# Positive-mode lipids of liver tumours from 18-month-old male mice lacking SART1 in hepatocytes (1 to 164 of 328)

Mice with albumin-Cre-driven deletion of Sart1 in hepatocytes develop fatty liver by 6 months and spontaneous liver tumours by 18 months. SART1 is a component of the U4/U6.U5 tri-snRNP needed for spliceosome assembly. Tumours dissected from 18-month-old male knockout mice were extracted with MTBE and profiled by reversed-phase LC-MS in positive ion mode.

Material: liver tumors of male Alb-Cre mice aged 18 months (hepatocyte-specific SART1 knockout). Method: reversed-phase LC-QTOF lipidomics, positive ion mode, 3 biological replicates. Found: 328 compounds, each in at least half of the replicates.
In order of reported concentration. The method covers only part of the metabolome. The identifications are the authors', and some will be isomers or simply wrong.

CE 18:1
TG 16:0_18:1_18:2
TG 16:0_18:1_18:1
TG 18:1_18:1_18:2
TG 16:0_18:1_20:2
TG 16:1_18:1_18:2
TG 16:0_16:1_18:1
TG 16:0_16:1_18:2
TG 18:1_18:2_18:2
CE 22:6
TG 16:1_18:1_22:5
TG 18:1_18:1_20:4
TG 16:0_18:1_20:1
TG 16:0_18:1_20:4
TG 18:1_18:2_20:2
CE 20:4
TG 16:0_18:2_22:6
TG 16:0_16:0_18:1
TG 18:1_18:1_22:6
TG 16:0_18:2_20:4
TG 18:1_18:1_20:1
TG 16:0_18:2_22:5
TG 18:1_18:2_20:1
TG 16:0_18:2_18:3
TG 18:1_18:2_22:6
TG 18:1_18:1_22:4
TG 18:1_18:2_18:3
CE 18:2
CE 20:5
TG 14:0_16:1_18:1
TG 16:0_18:0_18:1
TG 16:1_16:1_18:2
TG 14:0_16:0_18:1
CAR 18:0;O
CAR 16:0;O
TG 17:1_18:1_18:1
TG 56:8
TG 16:0_17:1_18:1
TG 16:0_18:2_20:5
TG 18:1_20:1_20:3
CAR 22:2
TG 16:0_16:0_22:6
TG 17:0_18:1_18:1
CAR 16:1;O
SM 42:2;O2
TG 16:0_18:1_22:1
TG 16:1_18:2_22:6
TG 16:1_17:1_18:1
CAR 20:2
DG 16:0_18:1
LPC 18:0
CAR 22:6
CAR 14:1;O
TG 16:0_18:1_20:0
TG 14:0_16:1_18:2
TG 16:0_20:4_22:6
TG 17:1_18:1_20:1
TG 17:1_18:1_18:2
TG 18:2_18:2_22:6
TG 18:1_20:1_20:1
LPC 16:0
CAR 20:3
DG 18:1_18:1
DG 16:1_18:1
SM 34:1;O2
TG 16:0_22:6_22:6
TG 18:1_20:4_22:6
CE 17:0
TG 18:2_18:2_20:5
TG 18:1_20:2_22:6
TG 18:1_18:2_22:1
TG 16:0_22:4_22:6
TG 18:1_20:1_22:6
DG 16:0_22:6
TG 60:9
TG 18:1_20:1_22:4
CAR 12:0;O2 or CAR 14:0;O
TG 18:1_20:3_22:4
DG 18:1_18:2
TG 18:2_18:2_18:3
TG 17:1_18:1_20:2
TG 16:0_17:0_18:1
TG 18:1_22:6_22:6
TG 14:0_18:2_22:6
CAR 12:1
CAR 12:0;O
CAR 12:0
TG 16:0_16:1_17:1
CAR 16:2
TG 18:2_18:2_20:2;O3
TG 14:0_16:0_16:1
CE 13:0
CAR 18:3
TG 15:0_16:0_18:1
LPC 18:1
CAR 6:0
SM 42:3;O2
TG 18:1_22:4_22:6
CAR 19:1
SM 40:1;O2
CAR 10:0
CAR 8:0
LPC 20:4
CAR 14:2
TG 16:1_17:1_18:2
TG 18:2_22:4_22:6
TG 16:0_18:1_24:1
CAR 20:5
TG 16:1_16:1_18:3
CAR 18:1
DG 16:0_20:4
SM 42:1;O2
TG 16:0_18:1_22:0
LPC 18:2
TG 18:1_20:1_22:3
TG 17:0_18:1_20:1
TG 14:1_16:0_16:1
TG 17:1_18:2_18:2
TG 17:1_18:2_20:2
CAR 22:5
TG 18:1_22:4_22:5
TG 18:1_20:1_22:1
CE 15:1
TG 18:0_20:4_22:6
DG 18:0_20:4
TG 18:2_22:6_22:6
TG 17:1_18:1_20:4
TG 14:0_16:0_18:0
TG 15:0_18:1_22:6
DG 18:1_20:4
TG 17:1_18:1_22:6
TG 14:0_16:0_22:6
TG 16:0_20:5_22:6
TG 16:0_18:0_18:0
TG 18:1_18:2_24:1
SM 44:4;O2
CAR 16:0
DG 18:1_22:6
TG 15:0_16:1_18:2
TG 16:1_22:6_22:6
CAR 18:0
TG 18:2_18:3_22:6
BMP 22:6_22:6
TG 17:0_18:1_20:4
TG 17:0_18:1_22:6
DG 16:1_18:2
TG 16:0_18:1_19:0
TG 16:0_16:0_18:0
TG 18:1_18:2_21:0
CAR 5:0;O
TG 18:1_19:0_20:3
TG 16:1_18:3_22:6
CAR 10:2
SM 36:4;O2
TG 17:0_18:1_22:5
LPC 22:6
SM 36:1;O2
TG 17:1_18:1_22:3
TG 17:1_18:2_20:4
DG 18:2_18:2
TG 18:1_22:1_22:4
SM 41:1;O2
DG 16:0_16:1
TG 14:0_16:0_16:0

Cholesteryl oleate heads the list, ahead of the main palmitate/oleate/linoleate triacylglycerols, and triacylglycerols carrying 20:4, 22:5 and 22:6 chains are prominent. Tumour pieces may include stroma and surrounding liver, and only a few tumours were sampled.